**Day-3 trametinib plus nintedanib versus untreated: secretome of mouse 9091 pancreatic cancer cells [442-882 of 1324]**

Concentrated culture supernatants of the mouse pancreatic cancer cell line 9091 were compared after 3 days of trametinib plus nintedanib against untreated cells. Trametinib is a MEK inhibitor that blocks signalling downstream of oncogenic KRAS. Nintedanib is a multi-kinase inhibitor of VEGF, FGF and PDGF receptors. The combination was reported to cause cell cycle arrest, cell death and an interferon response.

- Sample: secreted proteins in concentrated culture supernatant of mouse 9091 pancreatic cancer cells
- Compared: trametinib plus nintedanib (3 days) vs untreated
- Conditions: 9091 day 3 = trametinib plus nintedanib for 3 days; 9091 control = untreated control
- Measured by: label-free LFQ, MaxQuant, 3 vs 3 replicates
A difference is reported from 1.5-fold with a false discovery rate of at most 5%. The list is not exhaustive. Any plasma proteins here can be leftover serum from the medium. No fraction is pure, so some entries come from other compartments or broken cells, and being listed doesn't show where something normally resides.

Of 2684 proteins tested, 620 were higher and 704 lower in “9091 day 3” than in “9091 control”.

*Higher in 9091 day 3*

| Symbol | Factor | Replicates agreeing |
| --- | --- | --- |
| Tcea1 | 2.7-fold | 3/3 |
| Nudt4/Nudt11/Nudt10 | 2.7-fold | 3/3 |
| Ptms | 2.7-fold | 3/3 |
| Dstn | 2.7-fold | 3/3 |
| Ddt | 2.7-fold | 3/3 |
| Ube2i | 2.7-fold | 3/3 |
| Pafah1b2 | 2.7-fold | 3/3 |
| Prdx5 | 2.7-fold | 3/3 |
| Setd7 | 2.7-fold | 3/3 |
| Lrp6 | 2.7-fold | 3/3 |
| Scarf2 | 2.7-fold | 3/3 |
| Scrn1 | 2.7-fold | 3/3 |
| Phf5a | 2.7-fold | 3/3 |
| Ctbp2 | 2.7-fold | 3/3 |
| Cstf1 | 2.6-fold | 3/3 |
| Mtrex | 2.6-fold | 3/3 |
| Hnrnpl | 2.6-fold | 3/3 |
| U2af2 | 2.6-fold | 3/3 |
| Amdhd2 | 2.6-fold | 3/3 |
| Ubl5 | 2.6-fold | 3/3 |
| Casp6 | 2.6-fold | 3/3 |
| Nmral1 | 2.6-fold | 3/3 |
| Mmp14 | 2.6-fold | 3/3 |
| Cndp2 | 2.6-fold | 3/3 |
| Adgrl2 | 2.6-fold | 3/3 |
| Anpep | 2.6-fold | 3/3 |
| Fcgrt | 2.6-fold | 3/3 |
| Pygb | 2.6-fold | 3/3 |
| Mta2 | 2.6-fold | 3/3 |
| Tbl1x | 2.6-fold | 3/3 |
| Ufm1 | 2.6-fold | 3/3 |
| Map2 | 2.6-fold | 3/3 |
| Safb | 2.6-fold | 3/3 |
| Taldo1 | 2.6-fold | 3/3 |
| Grhpr | 2.6-fold | 3/3 |
| Pfn2 | 2.6-fold | 3/3 |
| Acat2 | 2.5-fold | 3/3 |
| Eif2b3 | 2.5-fold | 3/3 |
| Ppp4r2 | 2.5-fold | 3/3 |
| Sf3a1 | 2.5-fold | 3/3 |
| Hnrnpll | 2.5-fold | 3/3 |
| Ddx1 | 2.5-fold | 3/3 |
| Phpt1 | 2.5-fold | 3/3 |
| S100b | 2.5-fold | 3/3 |
| Idh2 | 2.5-fold | 3/3 |
| Apip | 2.5-fold | 3/3 |
| Pdxdc1 | 2.5-fold | 3/3 |
| Hnrnpd | 2.5-fold | 3/3 |
| Paip1 | 2.5-fold | 3/3 |
| Ldhb | 2.5-fold | 3/3 |
| Galm | 2.5-fold | 3/3 |
| Aamdc | 2.5-fold | 3/3 |
| Csrp1 | 2.5-fold | 3/3 |
| Pcbd2 | 2.5-fold | 3/3 |
| Lsm6 | 2.5-fold | 3/3 |
| Farsa | 2.5-fold | 3/3 |
| Prpsap2 | 2.5-fold | 3/3 |
| Glrx | 2.5-fold | 3/3 |
| Znf207 | 2.5-fold | 3/3 |
| Tmem119 | 2.5-fold | 3/3 |
| Myg1 | 2.5-fold | 3/3 |
| Rabep1 | 2.5-fold | 3/3 |
| H1-5 | 2.4-fold | 3/3 |
| Tgfbr3 | 2.4-fold | 3/3 |
| Acyp1 | 2.4-fold | 3/3 |
| Naxe | 2.4-fold | 3/3 |
| Nucks1 | 2.4-fold | 3/3 |
| Col6a2 | 2.4-fold | 3/3 |
| Ptbp1 | 2.4-fold | 3/3 |
| Dcaf8 | 2.4-fold | 3/3 |
| Vps4b | 2.4-fold | 3/3 |
| Pnp | 2.4-fold | 3/3 |
| Akr1b8 | 2.4-fold | 3/3 |
| Acin1 | 2.4-fold | 3/3 |
| Aox1 | 2.4-fold | 3/3 |
| Hnrnph1/Hnrnph2 | 2.4-fold | 3/3 |
| Sfpq | 2.4-fold | 3/3 |
| Ftl1 | 2.4-fold | 3/3 |
| Nt5c | 2.4-fold | 3/3 |
| Idi1 | 2.4-fold | 3/3 |
| Mdh1 | 2.4-fold | 3/3 |
| Prpf19 | 2.4-fold | 3/3 |
| Nudt2 | 2.3-fold | 3/3 |
| Lsm4 | 2.3-fold | 3/3 |
| Gale | 2.3-fold | 3/3 |
| Nae1 | 2.3-fold | 3/3 |
| Nrp1 | 2.3-fold | 3/3 |
| Nectin3 | 2.3-fold | 3/3 |
| Btf3l4 | 2.3-fold | 3/3 |
| Serpinb9b | 2.3-fold | 3/3 |
| Anp32a | 2.3-fold | 3/3 |
| Apex1 | 2.3-fold | 3/3 |
| Cope | 2.3-fold | 3/3 |
| Uba3 | 2.3-fold | 3/3 |
| Col1a1 | 2.3-fold | 3/3 |
| Bace1 | 2.3-fold | 3/3 |
| Hs1bp3 | 2.3-fold | 3/3 |
| Nans | 2.3-fold | 3/3 |
| Eif4e | 2.3-fold | 3/3 |
| Agl | 2.3-fold | 3/3 |
| Uso1 | 2.3-fold | 3/3 |
| Trim28 | 2.3-fold | 3/3 |
| H1-2 | 2.2-fold | 3/3 |
| Aldh7a1 | 2.2-fold | 3/3 |
| Pafah1b3 | 2.2-fold | 3/3 |
| Plin3 | 2.2-fold | 3/3 |
| Lta4h | 2.2-fold | 3/3 |
| Gnpda1 | 2.2-fold | 3/3 |
| Mt2 | 2.2-fold | 3/3 |
| Tns1 | 2.2-fold | 3/3 |
| Pcdhgc3 | 2.2-fold | 3/3 |
| Dcps | 2.2-fold | 3/3 |
| Tbcd | 2.2-fold | 3/3 |
| Psme1 | 2.2-fold | 3/3 |
| Rbp1 | 2.2-fold | 3/3 |
| Sf3a3 | 2.2-fold | 3/3 |
| Banf1 | 2.2-fold | 3/3 |
| Tcof1 | 2.2-fold | 3/3 |
| Mtap | 2.2-fold | 3/3 |
| Nedd8 | 2.2-fold | 3/3 |
| Atox1 | 2.2-fold | 3/3 |
| Ago2 | 2.2-fold | 3/3 |
| Pggt1b | 2.2-fold | 3/3 |
| Ublcp1 | 2.2-fold | 3/3 |
| Nt5c3b | 2.2-fold | 3/3 |
| Pcdh19 | 2.2-fold | 3/3 |
| Acadl | 2.2-fold | 3/3 |
| Sf3b1 | 2.2-fold | 3/3 |
| Magohb/Magoh | 2.2-fold | 3/3 |
| Khsrp | 2.2-fold | 3/3 |
| Smap | 2.2-fold | 3/3 |
| Pck2 | 2.1-fold | 3/3 |
| Prdx2 | 2.1-fold | 3/3 |
| Asl | 2.1-fold | 3/3 |
| Ifi211/Ifi205a | 2.1-fold | 3/3 |
| Prmt1 | 2.1-fold | 3/3 |
| Dpy30 | 2.1-fold | 3/3 |
| Eny2 | 2.1-fold | 3/3 |
| Scrn2 | 2.1-fold | 3/3 |
| Ethe1 | 2.1-fold | 3/3 |
| Psme2 | 2.1-fold | 3/3 |
| Usp7 | 2.1-fold | 3/3 |
| Gapdh | 2.1-fold | 3/3 |
| Srsf3 | 2.1-fold | 3/3 |
| Pebp1 | 2.1-fold | 3/3 |
| Glo1 | 2.1-fold | 3/3 |
| Nek9 | 2.1-fold | 3/3 |
| Pgm3 | 2.1-fold | 3/3 |
| Ahnak2 | 2.1-fold | 3/3 |
| Gmppa | 2.1-fold | 3/3 |
| Thop1 | 2.1-fold | 3/3 |
| Dpysl2 | 2.1-fold | 3/3 |
| Dynlrb1 | 2-fold | 3/3 |
| Adprs | 2-fold | 3/3 |
| Gstp1/Gstp2 | 2-fold | 3/3 |
| Gsk3b | 2-fold | 3/3 |
| Exosc7 | 2-fold | 3/3 |
| Serpinb8 | 2-fold | 3/3 |
| Dnajb4 | 2-fold | 3/3 |
| Copb2 | 2-fold | 3/3 |
| Pcbd1 | 2-fold | 3/3 |
| Trir | 2-fold | 3/3 |
| Ppp2r5e | 2-fold | 3/3 |
| Gsn | 2-fold | 3/3 |
| Ddx39b | 2-fold | 3/3 |
| Atp6v1e1 | 2-fold | 3/3 |
| Hagh | 2-fold | 3/3 |
| Nit1 | 2-fold | 3/3 |
| Gmpr2 | 2-fold | 3/3 |
| Fabp5 | 2-fold | 3/3 |
| Acbd3 | 2-fold | 3/3 |
| Hnrnpu | 2-fold | 3/3 |
| Uap1l1 | 2-fold | 3/3 |
| Ppme1 | 2-fold | 3/3 |
| Copa | 2-fold | 3/3 |
| Cep170 | 2-fold | 3/3 |
| S100a13 | 2-fold | 3/3 |
| Snrpg | 2-fold | 3/3 |
| Snx9 | 2-fold | 3/3 |
| Tpbg | 2-fold | 3/3 |
| Nectin2 | 2-fold | 3/3 |
| Pfkp | 2-fold | 3/3 |
| Vnn1 | 2-fold | 3/3 |
| Prnp | 2-fold | 3/3 |
| Ufd1 | 2-fold | 3/3 |
| Thtpa | 2-fold | 3/3 |
| Wdr5 | 1.9-fold | 3/3 |
| Prkar1a | 1.9-fold | 3/3 |
| Stxbp2 | 1.9-fold | 3/3 |
| Msrb3 | 1.9-fold | 3/3 |
| Prune1 | 1.9-fold | 3/3 |
| Ogt | 1.9-fold | 3/3 |
| Comt | 1.9-fold | 3/3 |
| Wdr11 | 1.9-fold | 3/3 |
| Aldh1l1 | 1.9-fold | 3/3 |
| Bles03 | 1.9-fold | 3/3 |
| Unc45b | 1.9-fold | 3/3 |
| G6pdx | 1.9-fold | 3/3 |
| Abracl | 1.9-fold | 3/3 |
| Mapk3 | 1.9-fold | 3/3 |
| Rpe | 1.9-fold | 3/3 |
| Arcn1 | 1.9-fold | 3/3 |
| Me1 | 1.9-fold | 3/3 |
| Ranbp3 | 1.9-fold | 3/3 |
| St3gal5 | 1.9-fold | 3/3 |
| Cdk6 | 1.9-fold | 3/3 |
| Nagk | 1.9-fold | 3/3 |
| Ddx5 | 1.9-fold | 3/3 |
| Farsb | 1.9-fold | 3/3 |
| Csnk2a1 | 1.9-fold | 3/3 |
| Park7 | 1.9-fold | 3/3 |
| Pdgfd | 1.9-fold | 3/3 |
| Cul2 | 1.9-fold | 3/3 |
| Exosc2 | 1.9-fold | 3/3 |
| Notch2 | 1.9-fold | 3/3 |
| Hdgf | 1.9-fold | 3/3 |
| Inpp1 | 1.9-fold | 3/3 |
| Sod2 | 1.9-fold | 3/3 |
| Lxn | 1.9-fold | 3/3 |
| Dtd2 | 1.9-fold | 3/3 |
| Sart3 | 1.9-fold | 3/3 |

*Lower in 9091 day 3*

| Gene | Factor | Replicates agreeing |
| --- | --- | --- |
| Dnajc3 | 3.5-fold | 3/3 |
| Fuca2 | 3.5-fold | 3/3 |
| Map1b | 3.4-fold | 3/3 |
| Adpgk | 3.4-fold | 2/2 |
| Sparc | 3.4-fold | 3/3 |
| Npdc1 | 3.4-fold | 2/2 |
| Ank3 | 3.4-fold | 3/3 |
| Tpp1 | 3.4-fold | 3/3 |
| Gla | 3.4-fold | 3/3 |
| Eif4g2 | 3.4-fold | 3/3 |
| Gcnt1 | 3.4-fold | 3/3 |
| Fstl3 | 3.4-fold | 3/3 |
| Akap9 | 3.4-fold | 3/3 |
| Ilk | 3.4-fold | 3/3 |
| Canx | 3.4-fold | 3/3 |
| Nptn | 3.3-fold | 3/3 |
| Qtrt2 | 3.3-fold | 3/3 |
| Cav1 | 3.3-fold | 3/3 |
| Tor1b | 3.3-fold | 3/3 |
| Kpna1 | 3.3-fold | 2/2 |
| Q3UST5 | 3.3-fold | 3/3 |
| Nid1 | 3.3-fold | 3/3 |
| Plcl1/Plcl2 | 3.2-fold | 3/3 |
| Hal | 3.2-fold | 3/3 |
| Il4r | 3.2-fold | 3/3 |
| Dst | 3.2-fold | 3/3 |
| P4ha1 | 3.2-fold | 3/3 |
| Lbr | 3.2-fold | 3/3 |
| Grn | 3.2-fold | 3/3 |
| Lamb1 | 3.2-fold | 3/3 |
| Ly75 | 3.2-fold | 3/3 |
| Ctla2a | 3.2-fold | 3/3 |
| Cdh13 | 3.1-fold | 3/3 |
| Lgmn | 3.1-fold | 3/3 |
| Ctsa | 3.1-fold | 3/3 |
| Hexa | 3.1-fold | 3/3 |
| Ctsh | 3.1-fold | 3/3 |
| Colgalt1 | 3.1-fold | 3/3 |
| Rsl1d1 | 3.1-fold | 3/3 |
| Atp5f1c | 3.1-fold | 3/3 |
| Ganab | 3.1-fold | 3/3 |
| Slc12a2 | 3-fold | 3/3 |
| Prkcsh | 3-fold | 3/3 |
| Ifi30 | 3-fold | 3/3 |
| Manea | 3-fold | 3/3 |
| Twsg1 | 3-fold | 3/3 |
| Snx7 | 3-fold | 3/3 |
| Qsox1 | 3-fold | 3/3 |
| Gnptg | 3-fold | 3/3 |
| Neu1 | 2.9-fold | 3/3 |
| Prmt3 | 2.9-fold | 3/3 |
| Mgat2 | 2.9-fold | 3/3 |
| Epdr1 | 2.9-fold | 3/3 |
| Asns | 2.9-fold | 3/3 |
| Plec | 2.9-fold | 3/3 |
| Srpx | 2.9-fold | 3/3 |
| Creld2 | 2.9-fold | 3/3 |
| Arl6ip5 | 2.9-fold | 3/3 |
| Ndst1 | 2.9-fold | 3/3 |
| Cpe | 2.9-fold | 3/3 |
| Met | 2.8-fold | 3/3 |
| Glb1 | 2.8-fold | 3/3 |
| Xxylt1 | 2.8-fold | 3/3 |
| Fyb1 | 2.8-fold | 2/2 |
| Scrib | 2.8-fold | 3/3 |
| Rab10 | 2.8-fold | 3/3 |
| Psap | 2.8-fold | 3/3 |
| Grpel1 | 2.8-fold | 3/3 |
| Galc | 2.8-fold | 3/3 |
| Vps25 | 2.8-fold | 3/3 |
| Slc2a1 | 2.8-fold | 2/2 |
| Gns | 2.8-fold | 3/3 |
| Serpinf1 | 2.8-fold | 3/3 |
| Bcat1 | 2.7-fold | 3/3 |
| Supt6h | 2.7-fold | 3/3 |
| Ggh | 2.7-fold | 3/3 |
| Actn3 | 2.7-fold | 3/3 |
| Metrnl | 2.7-fold | 3/3 |
| Golim4 | 2.7-fold | 3/3 |
| Atp1a1 | 2.7-fold | 3/3 |
| Lamc1 | 2.7-fold | 3/3 |
| Vill | 2.7-fold | 3/3 |
| Lman1 | 2.7-fold | 3/3 |
| Anxa2 | 2.7-fold | 3/3 |
| Idh3g | 2.7-fold | 2/2 |
| B2m | 2.7-fold | 3/3 |
| Ocln | 2.6-fold | 3/3 |
| Npnt | 2.6-fold | 3/3 |
| Galnt10 | 2.6-fold | 3/3 |
| Atg3 | 2.6-fold | 2/2 |
| Ppm1l | 2.6-fold | 2/2 |
| Vim | 2.6-fold | 3/3 |
| Celsr2 | 2.6-fold | 3/3 |
| Plac9 | 2.6-fold | 3/3 |
| Nenf | 2.6-fold | 3/3 |
| Rbpj | 2.6-fold | 2/2 |
| Bsg | 2.6-fold | 3/3 |
| Igsf8 | 2.6-fold | 3/3 |
| Atp2b1 | 2.6-fold | 3/3 |
| Pdhb | 2.6-fold | 3/3 |
| Metrn | 2.6-fold | 2/2 |
| S100a10 | 2.6-fold | 3/3 |
| Lamb2 | 2.5-fold | 3/3 |
| Erp29 | 2.5-fold | 3/3 |
| Jmjd7 | 2.5-fold | 3/3 |
| Hspa5 | 2.5-fold | 3/3 |
| Adgrl3 | 2.5-fold | 3/3 |
| Dcbld2 | 2.5-fold | 3/3 |
| Gys1 | 2.5-fold | 3/3 |
| Ifitm3 | 2.5-fold | 3/3 |
| Dnase2 | 2.5-fold | 3/3 |
| Vamp8 | 2.5-fold | 3/3 |
| Sulf2 | 2.5-fold | 3/3 |
| Naglu | 2.5-fold | 3/3 |
| Cd109 | 2.5-fold | 3/3 |
| Dync2h1 | 2.5-fold | 3/3 |
| Fkbp2 | 2.5-fold | 3/3 |
| Smpd1 | 2.5-fold | 3/3 |
| Tgfb1 | 2.5-fold | 3/3 |
| Npc2 | 2.5-fold | 3/3 |
| Hmga1 | 2.5-fold | 3/3 |
| Cav2 | 2.4-fold | 2/2 |
| Ext2 | 2.4-fold | 3/3 |
| Ybx3 | 2.4-fold | 3/3 |
| Rgs10 | 2.4-fold | 3/3 |
| Pcsk9 | 2.4-fold | 3/3 |
| Lrpprc | 2.4-fold | 3/3 |
| Srsf6 | 2.4-fold | 3/3 |
| Lrrc59 | 2.4-fold | 3/3 |
| Clstn1 | 2.4-fold | 3/3 |
| Gatm | 2.4-fold | 2/2 |
| Slc25a24 | 2.4-fold | 3/3 |
| Itgb4 | 2.4-fold | 3/3 |
| Kif3a | 2.4-fold | 3/3 |
| Nherf2 | 2.4-fold | 3/3 |
| Nadk | 2.4-fold | 2/2 |
| Mad2l1 | 2.4-fold | 2/2 |
| Cd47 | 2.4-fold | 3/3 |
| Ntn1 | 2.3-fold | 3/3 |
| Exoc4 | 2.3-fold | 2/2 |
| Nr1h3 | 2.3-fold | 2/2 |
| Msi2 | 2.3-fold | 3/3 |
| Crtap | 2.3-fold | 3/3 |
| Arhgap1 | 2.3-fold | 3/3 |
| Smndc1 | 2.3-fold | 2/2 |
| Fxr1 | 2.3-fold | 3/3 |
| Galnt2 | 2.3-fold | 3/3 |
| Cyb5r3 | 2.3-fold | 3/3 |
| Eml4 | 2.3-fold | 3/3 |
| Nsun2 | 2.3-fold | 3/3 |
| Rpl18 | 2.3-fold | 3/3 |
| Col18a1 | 2.3-fold | 3/3 |
| Gnai2 | 2.3-fold | 3/3 |
| Pcolce | 2.3-fold | 3/3 |
| Meltf | 2.3-fold | 3/3 |
| Hs6st1 | 2.3-fold | 2/2 |
| Lcmt1 | 2.3-fold | 2/2 |
| Ppt1 | 2.3-fold | 3/3 |
| Slpi | 2.3-fold | 3/3 |
| Cspg4 | 2.3-fold | 3/3 |
| Rpl5 | 2.2-fold | 3/3 |
| Try10 | 2.2-fold | 3/3 |
| Anxa1 | 2.2-fold | 3/3 |
| Crybg1 | 2.2-fold | 3/3 |
| Loxl1 | 2.2-fold | 3/3 |
| Klc4 | 2.2-fold | 3/3 |
| Cavin2 | 2.2-fold | 3/3 |
| Gusb | 2.2-fold | 3/3 |
| Otud4 | 2.2-fold | 3/3 |
| Rpn1 | 2.2-fold | 3/3 |
| Vegfc | 2.2-fold | 3/3 |
| Ext1 | 2.2-fold | 3/3 |
| Adss2 | 2.2-fold | 3/3 |
| Tmsb10 | 2.2-fold | 3/3 |
| Ckap4 | 2.2-fold | 3/3 |
| Clns1a | 2.2-fold | 3/3 |
| Aga | 2.2-fold | 3/3 |
| Mertk | 2.2-fold | 3/3 |
| Hsph1 | 2.2-fold | 3/3 |
| Myh14 | 2.2-fold | 3/3 |
| Cyth2/Cyth1 | 2.2-fold | 2/2 |
| Mpp1 | 2.2-fold | 3/3 |
| Cd34 | 2.2-fold | 3/3 |
| Larp1 | 2.2-fold | 3/3 |
| Faf2 | 2.2-fold | 2/2 |
| Pdia3 | 2.2-fold | 3/3 |
| Kif11 | 2.1-fold | 2/2 |
| Sh3glb1 | 2.1-fold | 3/3 |
| Nup37 | 2.1-fold | 3/3 |
| Scamp3 | 2.1-fold | 3/3 |
| Bst2 | 2.1-fold | 3/3 |
| Cobll1 | 2.1-fold | 3/3 |
| Timp2 | 2.1-fold | 3/3 |
| Fnbp1l | 2.1-fold | 3/3 |
| Extl2 | 2.1-fold | 3/3 |
| Lipa | 2.1-fold | 3/3 |
| Psph | 2.1-fold | 3/3 |
| Utrn | 2.1-fold | 3/3 |
| Rps5 | 2.1-fold | 3/3 |
| Mapre3 | 2.1-fold | 3/3 |
| Fam20c | 2.1-fold | 3/3 |
| Pdcl3 | 2.1-fold | 3/3 |
| Pla2g4a | 2.1-fold | 3/3 |
| Klc1 | 2.1-fold | 3/3 |
| Cgnl1 | 2-fold | 3/3 |
| Cavin1 | 2-fold | 3/3 |
| Phf11 | 2-fold | 3/3 |
| Inf2 | 2-fold | 3/3 |
| B4galt1 | 2-fold | 3/3 |
| Kras | 2-fold | 3/3 |
| Rpl28 | 2-fold | 3/3 |
| Ythdf2 | 2-fold | 3/3 |
| Cdh10 | 2-fold | 3/3 |
| Stat1 | 2-fold | 3/3 |
| Tor3a | 2-fold | 3/3 |
| Slit2 | 2-fold | 3/3 |
| Pex14 | 2-fold | 3/3 |
| Manba | 2-fold | 3/3 |
| Kirrel1 | 2-fold | 3/3 |
| Rcn1 | 2-fold | 3/3 |